succinate--CoA ligase subunit alpha (sucD), Vibrio parahaemolyticus [NZ_MQUE01000003.1_prot_WP_029803856.1_37]

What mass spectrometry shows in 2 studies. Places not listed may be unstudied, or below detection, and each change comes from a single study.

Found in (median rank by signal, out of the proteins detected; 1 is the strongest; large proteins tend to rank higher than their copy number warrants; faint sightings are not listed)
  cultured cells | rank 270 of 2200 (1 study)
  biofilm | rank 850 of 1600 (1 study)

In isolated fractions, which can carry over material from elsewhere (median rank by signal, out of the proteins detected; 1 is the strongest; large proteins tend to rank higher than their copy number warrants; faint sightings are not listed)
  cultured cells, culture medium | rank 130 of 1200 (1 study)